== Oryza sativa Os04g0409900 (Alkaline/neutral invertase) ==

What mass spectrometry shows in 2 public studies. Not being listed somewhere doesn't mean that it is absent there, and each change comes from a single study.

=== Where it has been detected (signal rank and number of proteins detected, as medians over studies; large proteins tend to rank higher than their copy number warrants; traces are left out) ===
seed [#3000 of 6000 (1 study)]
leaf [#3400 of 6200 (1 study)]

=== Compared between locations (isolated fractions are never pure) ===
seed vs leaf, in Oryza sativa: 6-fold higher (n=3)